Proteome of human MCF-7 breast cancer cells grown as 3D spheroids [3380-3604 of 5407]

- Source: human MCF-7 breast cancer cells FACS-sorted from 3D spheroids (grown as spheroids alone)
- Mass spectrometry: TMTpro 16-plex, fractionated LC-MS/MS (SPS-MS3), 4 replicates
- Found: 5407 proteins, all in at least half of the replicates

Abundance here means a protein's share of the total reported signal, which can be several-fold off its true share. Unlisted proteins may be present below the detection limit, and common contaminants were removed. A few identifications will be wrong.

3380. Allograft inflammatory factor 1-like (AIF1L) [39 ppm]
3381. Cytochrome b5 reductase 4 (CYB5R4) [39 ppm, detected in 3 of 4]
3382. F-box only protein 7 (FBXO7) [38 ppm]
3383. Alpha-1,6-mannosyl-glycoprotein 2-beta-N-acetylglucosaminyltransferase (MGAT2) [38 ppm]
3384. Cytochrome c oxidase assembly factor 7 (COA7) [38 ppm, detected in 3 of 4]
3385. Rho GTPase-activating protein 10 (ARHGAP10) [38 ppm, detected in 3 of 4]
3386. Zinc finger CCCH-type with G patch domain-containing protein (ZGPAT) [38 ppm]
3387. Protein spire homolog 1 (SPIRE1) [38 ppm]
3388. Pleckstrin homology domain-containing family F member 1 (PLEKHF1) [38 ppm]
3389. Triacylglycerol hydrolase DDHD2 (DDHD2) [38 ppm]
3390. Inositol monophosphatase 1 (IMPA1) [38 ppm]
3391. Vam6/Vps39-like protein (VPS39) [38 ppm]
3392. Large ribosomal subunit protein mL46 (MRPL46) [38 ppm]
3393. Histone-lysine N-methyltransferase 2A (KMT2A) [38 ppm, detected in 3 of 4]
3394. Complement C4-B (C4B) [38 ppm, detected in 3 of 4]
3395. CD276 antigen (CD276) [38 ppm]
3396. Steroid receptor RNA activator 1 (SRA1) [38 ppm]
3397. CCR4-NOT transcription complex subunit 4 (CNOT4) [38 ppm]
3398. Extended synaptotagmin-2 (ESYT2) [38 ppm]
3399. GDP-D-glucose phosphorylase 1 (GDPGP1) [38 ppm]
3400. Zinc finger protein 330 (ZNF330) [38 ppm]
3401. Cadherin EGF LAG seven-pass G-type receptor 2 (CELSR2) [38 ppm, detected in 3 of 4]
3402. WD repeat-containing protein 89 (WDR89) [38 ppm]
3403. DNA polymerase iota (POLI) [38 ppm, detected in 3 of 4]
3404. NF-kappa-B inhibitor beta (NFKBIB) [38 ppm]
3405. Nucleolar protein 9 (NOP9) [38 ppm]
3406. Intraflagellar transport protein 122 homolog (IFT122) [38 ppm, detected in 3 of 4]
3407. Acyl-protein thioesterase 1 (LYPLA1) [38 ppm]
3408. Protein RUFY3 (RUFY3) [38 ppm]
3409. A-kinase anchor protein 10, mitochondrial (AKAP10) [38 ppm]
3410. Anaphase-promoting complex subunit 1 (ANAPC1) [38 ppm]
3411. Proteasome inhibitor PI31 subunit (PSMF1) [38 ppm]
3412. PABIR family member 2 (PABIR2) [38 ppm, detected in 3 of 4]
3413. Protein rogdi homolog (ROGDI) [37 ppm, detected in 3 of 4]
3414. Protein unc-119 homolog A (UNC119) [37 ppm]
3415. B-cell lymphoma 3 protein (BCL3) [37 ppm, detected in 3 of 4]
3416. Centrosomal protein of 97 kDa (CEP97) [37 ppm]
3417. Syntaxin-12 (STX12) [37 ppm, detected in 3 of 4]
3418. Protein DPCD (DPCD) [37 ppm]
3419. Zinc finger protein 148 (ZNF148) [37 ppm]
3420. FERM, ARHGEF and pleckstrin domain-containing protein 2 (FARP2) [37 ppm]
3421. Heat shock protein beta-8 (HSPB8) [37 ppm, detected in 3 of 4]
3422. Trafficking protein particle complex subunit 12 (TRAPPC12) [37 ppm]
3423. Transcription initiation factor TFIID subunit 9B (TAF9B) [37 ppm, detected in 3 of 4]
3424. Mannosyl-oligosaccharide 1,2-alpha-mannosidase IB (MAN1A2) [37 ppm]
3425. Leucine-rich repeat and WD repeat-containing protein 1 (LRWD1) [37 ppm]
3426. Transcriptional activator protein Pur-alpha (PURA) [37 ppm]
3427. Ubiquitin-like modifier-activating enzyme ATG7 (ATG7) [37 ppm]
3428. tRNA (32-2'-O)-methyltransferase regulator THADA (THADA) [37 ppm]
3429. Ubiquitin-conjugating enzyme E2 B (UBE2B) [37 ppm]
3430. E3 ubiquitin-protein ligase MIB1 (MIB1) [37 ppm]
3431. Cancer-related nucleoside-triphosphatase (NTPCR) [37 ppm]
3432. Condensin-2 complex subunit D3 (NCAPD3) [37 ppm, detected in 3 of 4]
3433. Sacsin (SACS) [37 ppm]
3434. Methionine synthase reductase (MTRR) [37 ppm]
3435. Kinesin-like protein KIF16B (KIF16B) [37 ppm]
3436. Periphilin-1 (PPHLN1) [37 ppm]
3437. CCR4-NOT transcription complex subunit 6 (CNOT6) [37 ppm, detected in 3 of 4]
3438. Translation initiation factor IF-2, mitochondrial (MTIF2) [37 ppm]
3439. Protein-lysine N-methyltransferase SMYD4 (SMYD4) [37 ppm, detected in 3 of 4]
3440. Protein-L-isoaspartate O-methyltransferase domain-containing protein 1 (PCMTD1) [37 ppm, detected in 3 of 4]
3441. Cytoplasmic dynein 2 heavy chain 1 (DYNC2H1) [37 ppm]
3442. Protein bicaudal D homolog 1 (BICD1) [37 ppm, detected in 3 of 4]
3443. E3 ubiquitin-protein ligase CBL-B (CBLB) [37 ppm, detected in 3 of 4]
3444. Scavenger receptor class B member 1 (SCARB1) [37 ppm, detected in 3 of 4]
3445. Runt-related transcription factor 1 (RUNX1) [37 ppm, detected in 3 of 4]
3446. Amyloid beta precursor protein binding family B member 2 (APBB2) [36 ppm]
3447. Lysine-specific demethylase 4B (KDM4B) [36 ppm]
3448. Uncharacterized protein KIAA0513 (KIAA0513) [36 ppm]
3449. Methylthioribulose-1-phosphate dehydratase (APIP) [36 ppm]
3450. Replication protein A 14 kDa subunit (RPA3) [36 ppm]
3451. Ral guanine nucleotide dissociation stimulator-like 2 (RGL2) [36 ppm]
3452. Cyclin-dependent kinase 13 (CDK13) [36 ppm, detected in 3 of 4]
3453. Golgi integral membrane protein 4 (GOLIM4) [36 ppm]
3454. Queuine tRNA-ribosyltransferase catalytic subunit 1 (QTRT1) [36 ppm]
3455. Cation-dependent mannose-6-phosphate receptor (M6PR) [36 ppm]
3456. H/ACA ribonucleoprotein complex non-core subunit NAF1 (NAF1) [36 ppm]
3457. Probable ATP-dependent RNA helicase DDX56 (DDX56) [36 ppm]
3458. TRPM8 channel-associated factor 1 (TCAF1) [36 ppm]
3459. E3 ubiquitin-protein ligase RNF220 (RNF220) [36 ppm]
3460. Engulfment and cell motility protein 1 (ELMO1) [36 ppm]
3461. General transcription factor IIH subunit 4 (GTF2H4) [36 ppm]
3462. Sperm-associated antigen 1 (SPAG1) [36 ppm]
3463. LysM and putative peptidoglycan-binding domain-containing protein 2 (LYSMD2) [36 ppm, detected in 3 of 4]
3464. N-acetylglucosamine-1-phosphotransferase subunit gamma (GNPTG) [36 ppm]
3465. Nebulette (NEBL) [36 ppm]
3466. Guanine nucleotide-binding protein G(I)/G(S)/G(O) subunit gamma-12 (GNG12) [36 ppm]
3467. SWI/SNF-related matrix-associated actin-dependent regulator of chromatin subfamily D member 1 (SMARCD1) [36 ppm]
3468. WD repeat, SAM and U-box domain-containing protein 1 (WDSUB1) [36 ppm]
3469. WASH complex subunit 3 (WASHC3) [36 ppm, detected in 3 of 4]
3470. Flotillin-2 (FLOT2) [36 ppm]
3471. DDB1- and CUL4-associated factor 11 (DCAF11) [36 ppm]
3472. E2F-associated phosphoprotein (EAPP) [36 ppm]
3473. Mitogen-activated protein kinase kinase kinase kinase 3 (MAP4K3) [36 ppm]
3474. Dedicator of cytokinesis protein 1 (DOCK1) [36 ppm, detected in 3 of 4]
3475. ATP synthase mitochondrial F1 complex assembly factor 1 (ATPAF1) [36 ppm]
3476. Heat shock factor-binding protein 1 (HSBP1) [36 ppm, detected in 3 of 4]
3477. DNA replication complex GINS protein PSF3 (GINS3) [36 ppm]
3478. Phosphatidate cytidylyltransferase, mitochondrial (TAMM41) [36 ppm]
3479. Bifunctional methylenetetrahydrofolate dehydrogenase/cyclohydrolase, mitochondrial (MTHFD2) [36 ppm]
3480. Sentrin-specific protease 3 (SENP3) [36 ppm]
3481. Ras-related protein Rab-27A (RAB27A) [36 ppm]
3482. Ribosome biogenesis protein NSA2 homolog (NSA2) [36 ppm]
3483. Small ribosomal subunit protein bS21m (MRPS21) [35 ppm]
3484. Lambda-crystallin homolog (CRYL1) [35 ppm]
3485. Protein ecdysoneless homolog (ECD) [35 ppm]
3486. Nuclear pore glycoprotein p62 (NUP62) [35 ppm]
3487. N-alpha-acetyltransferase 16, NatA auxiliary subunit (NAA16) [35 ppm, detected in 3 of 4]
3488. Vacuolar protein sorting-associated protein 33A (VPS33A) [35 ppm]
3489. Regulator of G-protein signaling 3 (RGS3) [35 ppm, detected in 3 of 4]
3490. DNA-directed RNA polymerases I and III subunit RPAC2 (POLR1D) [35 ppm]
3491. Small ribosomal subunit protein mS40 (MRPS18B) [35 ppm]
3492. PHD finger protein 23 (PHF23) [35 ppm]
3493. NHS-like protein 1 (NHSL1) [35 ppm, detected in 3 of 4]
3494. Beclin-1 (BECN1) [35 ppm]
3495. SEC14-like protein 2 (SEC14L2) [35 ppm]
3496. Semaphorin-3C (SEMA3C) [35 ppm]
3497. Guanine nucleotide-binding protein G(o) subunit alpha (GNAO1) [35 ppm]
3498. UPF0235 protein C15orf40 (C15orf40) [35 ppm]
3499. Runt-related transcription factor 2 (RUNX2) [35 ppm]
3500. Thymidine kinase, cytosolic (TK1) [35 ppm]
3501. Soluble lamin-associated protein of 75 kDa (FAM169A) [35 ppm, detected in 3 of 4]
3502. Probable arginine--tRNA ligase, mitochondrial (RARS2) [35 ppm, detected in 3 of 4]
3503. Regulator of MON1-CCZ1 complex (RMC1) [35 ppm]
3504. Protein adenylyltransferase SelO, mitochondrial (SELENOO) [35 ppm]
3505. Malectin (MLEC) [35 ppm, detected in 3 of 4]
3506. Dynein axonemal light chain 4 (DNAL4) [35 ppm, detected in 3 of 4]
3507. Actin-binding protein WASF2 (WASF2) [35 ppm]
3508. Tetratricopeptide repeat protein 33 (TTC33) [35 ppm, detected in 3 of 4]
3509. Syncoilin (SYNC) [35 ppm]
3510. Receptor-type tyrosine-protein phosphatase alpha (PTPRA) [35 ppm]
3511. Large ribosomal subunit protein uL11m (MRPL11) [35 ppm]
3512. H/ACA ribonucleoprotein complex subunit 3 (NOP10) [35 ppm, detected in 3 of 4]
3513. Kinetochore protein Spc25 (SPC25) [35 ppm]
3514. Cobalamin trafficking protein CblD (MMADHC) [35 ppm, detected in 3 of 4]
3515. Protein phosphatase 1D (PPM1D) [35 ppm, detected in 3 of 4]
3516. YTH domain-containing family protein 2 (YTHDF2) [35 ppm]
3517. KAT8 regulatory NSL complex subunit 1 (KANSL1) [35 ppm, detected in 3 of 4]
3518. Gigaxonin (GAN) [35 ppm]
3519. COMM domain-containing protein 6 (COMMD6) [35 ppm, detected in 3 of 4]
3520. Lysine-specific demethylase 5B (KDM5B) [35 ppm]
3521. Electrogenic aspartate/glutamate antiporter SLC25A12, mitochondrial (SLC25A12) [34 ppm, detected in 3 of 4]
3522. Protein transport protein Sec61 subunit beta (SEC61B) [34 ppm, detected in 3 of 4]
3523. Zinc finger CCHC domain-containing protein 17 (ZCCHC17) [34 ppm]
3524. FYVE, RhoGEF and PH domain-containing protein 4 (FGD4) [34 ppm]
3525. DnaJ homolog subfamily C member 17 (DNAJC17) [34 ppm]
3526. Rab11 family-interacting protein 5 (RAB11FIP5) [34 ppm]
3527. Maspardin (SPG21) [34 ppm]
3528. Rapamycin-insensitive companion of mTOR (RICTOR) [34 ppm]
3529. Insulin-like growth factor 1 receptor (IGF1R) [34 ppm, detected in 3 of 4]
3530. E3 ubiquitin-protein ligase ARIH1 (ARIH1) [34 ppm]
3531. Cyclin-H (CCNH) [34 ppm]
3532. Protein salvador homolog 1 (SAV1) [34 ppm, detected in 3 of 4]
3533. Peptidyl-prolyl cis-trans isomerase-like 3 (PPIL3) [34 ppm]
3534. RNA-binding protein 38 (RBM38) [34 ppm, detected in 3 of 4]
3535. Antiviral innate immune response effector IFIT1 (IFIT1) [34 ppm]
3536. COMM domain-containing protein 9 (COMMD9) [34 ppm]
3537. DNA-directed RNA polymerases I, II, and III subunit RPABC1 (POLR2E) [34 ppm]
3538. NADH dehydrogenase [ubiquinone] 1 alpha subcomplex assembly factor 4 (NDUFAF4) [34 ppm]
3539. RCC1 domain-containing protein 1 (RCCD1) [34 ppm, detected in 3 of 4]
3540. Chloride intracellular channel protein 6 (CLIC6) [34 ppm]
3541. Calcyphosin (CAPS) [34 ppm, detected in 3 of 4]
3542. Large ribosomal subunit protein eL19 (RPL19) [34 ppm]
3543. DNA-directed RNA polymerase III subunit RPC4 (POLR3D) [34 ppm]
3544. Large ribosomal subunit protein uL16m (MRPL16) [34 ppm, detected in 3 of 4]
3545. DNA topoisomerase 3-beta-1 (TOP3B) [34 ppm, detected in 3 of 4]
3546. Galactose mutarotase (GALM) [34 ppm]
3547. Microtubule-associated protein 1 light chain 3 alpha (MAP1LC3A) [34 ppm, detected in 3 of 4]
3548. Diacylglycerol lipase-beta (DAGLB) [34 ppm, detected in 3 of 4]
3549. SRSF protein kinase 1 (SRPK1) [34 ppm]
3550. Copine-2 (CPNE2) [34 ppm, detected in 3 of 4]
3551. Autophagy-related protein 9A (ATG9A) [34 ppm]
3552. Serine/threonine-protein kinase Sgk3 (SGK3) [34 ppm]
3553. Nucleoside diphosphate kinase 3 (NME3) [34 ppm]
3554. DNA-directed RNA polymerase III subunit RPC5 (POLR3E) [34 ppm]
3555. Solute carrier family 2, facilitated glucose transporter member 1 (SLC2A1) [34 ppm]
3556. WD repeat domain phosphoinositide-interacting protein 3 (WDR45B) [34 ppm]
3557. Zinc finger protein 579 (ZNF579) [34 ppm]
3558. Zinc transporter ZIP6 (SLC39A6) [34 ppm, detected in 3 of 4]
3559. Origin recognition complex subunit 3 (ORC3) [34 ppm]
3560. Leucine-rich repeat-containing protein 57 (LRRC57) [34 ppm]
3561. GRB2-associated-binding protein 1 (GAB1) [34 ppm, detected in 3 of 4]
3562. RAF proto-oncogene serine/threonine-protein kinase (RAF1) [34 ppm]
3563. Cyclin-dependent kinase 17 (CDK17) [34 ppm, detected in 3 of 4]
3564. Transcription factor E2F4 (E2F4) [34 ppm, detected in 3 of 4]
3565. Alpha-1,2-mannosyltransferase ALG9 (ALG9) [34 ppm, detected in 3 of 4]
3566. Aurora kinase A (AURKA) [33 ppm]
3567. FLYWCH family member 2 (FLYWCH2) [33 ppm]
3568. GTP-binding protein 1 (GTPBP1) [33 ppm]
3569. Carbonic anhydrase 12 (CA12) [33 ppm]
3570. UBX domain-containing protein 6 (UBXN6) [33 ppm]
3571. Activating signal cointegrator 1 (TRIP4) [33 ppm]
3572. STARD3 N-terminal-like protein (STARD3NL) [33 ppm, detected in 3 of 4]
3573. NOP protein chaperone 1 (NOPCHAP1) [33 ppm]
3574. Endonuclease G, mitochondrial (ENDOG) [33 ppm]
3575. GTPase KRas (KRAS) [33 ppm]
3576. Engulfment and cell motility protein 3 (ELMO3) [33 ppm]
3577. Epithelial discoidin domain-containing receptor 1 (DDR1) [33 ppm]
3578. SH3 domain-binding protein 5 (SH3BP5) [33 ppm, detected in 3 of 4]
3579. p21-activated protein kinase-interacting protein 1 (PAK1IP1) [33 ppm]
3580. Calpain-5 (CAPN5) [33 ppm, detected in 3 of 4]
3581. von Hippel-Lindau disease tumor suppressor (VHL) [33 ppm]
3582. CUGBP Elav-like family member 2 (CELF2) [33 ppm, detected in 3 of 4]
3583. Survival motor neuron protein (SMN1) [33 ppm]
3584. D-aminoacyl-tRNA deacylase 1 (DTD1) [33 ppm]
3585. Chromodomain-helicase-DNA-binding protein 6 (CHD6) [33 ppm]
3586. Ankyrin repeat and SOCS box protein 1 (ASB1) [33 ppm]
3587. Deoxynucleotidyltransferase terminal-interacting protein 2 (DNTTIP2) [33 ppm]
3588. Poly(A) RNA polymerase, mitochondrial (MTPAP) [33 ppm, detected in 3 of 4]
3589. Outer dense fiber protein 2 (ODF2) [33 ppm]
3590. Pre-mRNA-splicing factor SLU7 (SLU7) [33 ppm]
3591. Archaemetzincin-2 (AMZ2) [33 ppm, detected in 3 of 4]
3592. Tudor domain-containing protein 3 (TDRD3) [33 ppm, detected in 3 of 4]
3593. Galactose-1-phosphate uridylyltransferase (GALT) [33 ppm]
3594. BPTF-associated chromatin complex component 1 (BACC1) [33 ppm]
3595. Ribonuclease H2 subunit A (RNASEH2A) [33 ppm]
3596. Dehydrogenase/reductase SDR family member 1 (DHRS1) [33 ppm, detected in 3 of 4]
3597. Transducin-like enhancer protein 1 (TLE1) [33 ppm]
3598. Small ribosomal subunit protein mS26 (MRPS26) [33 ppm]
3599. Protein HGH1 homolog (HGH1) [33 ppm]
3600. U11/U12 small nuclear ribonucleoprotein 35 kDa protein (SNRNP35) [33 ppm, detected in 3 of 4]
3601. Putative divalent cation/proton antiporter TMEM165 (TMEM165) [33 ppm]
3602. Molybdenum cofactor sulfurase (MOCOS) [33 ppm]
3603. Heat shock factor protein 1 (HSF1) [33 ppm]
3604. GRB10-interacting GYF protein 1 (GIGYF1) [32 ppm]